HSPA8, Heat shock protein family A (Hsp70) member 8, Canis lupus

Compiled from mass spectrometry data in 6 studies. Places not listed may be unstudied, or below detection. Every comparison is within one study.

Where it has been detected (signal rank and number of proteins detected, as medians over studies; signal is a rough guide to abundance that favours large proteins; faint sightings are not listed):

- mammary tumor | rank 74 of 2000 (1 study)
- mammary gland stroma | rank 47 of 160 (1 study)
- cerebrospinal fluid | rank 520 of 1000 (1 study)

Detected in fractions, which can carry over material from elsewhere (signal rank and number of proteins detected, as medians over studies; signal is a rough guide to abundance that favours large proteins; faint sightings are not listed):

- dog uterine stromal cells, extracellular vesicles | rank 14 of 2200 (1 study)
- jejunum, mucus | rank 21 of 3500 (1 study)
- duodenum, mucus | rank 22 of 3300 (1 study)
- ileum, mucus | rank 28 of 3100 (1 study)
- proximal colon, mucus | rank 43 of 3200 (1 study)
- cecum, mucus | rank 41 of 2700 (1 study)
- distal colon, mucus | rank 48 of 3600 (1 study)
- cerebrospinal fluid, extracellular vesicles | rank 110 of 1300 (1 study)
- cerebrospinal fluid, SEC fraction 4 | rank 240 of 1100 (1 study)

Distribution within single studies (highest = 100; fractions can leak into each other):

- fractions of cerebrospinal fluid: extracellular vesicles 100, SEC fraction 4 17, whole 4, depleted of abundant proteins 3, down to SEC fraction 5 1

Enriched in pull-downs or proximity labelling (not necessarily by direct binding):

- claudin 24 pull-down vs GFP alone — anti-GFP pull-downs from MDCK-C7 cells expressing tagged human claudins or GFP — 2.4-fold (n=4)

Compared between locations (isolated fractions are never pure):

- SEC fraction 3 (EV-enriched) vs intact CSF — pooled cerebrospinal fluid from dogs — 24-fold higher (n=3)
- SEC fraction 3 vs SEC fraction 4 — pooled cerebrospinal fluid from dogs — 3.4-fold higher (n=3)
- SEC fraction 3 vs SEC fraction 5 — pooled cerebrospinal fluid from dogs — 99-fold higher (n=3)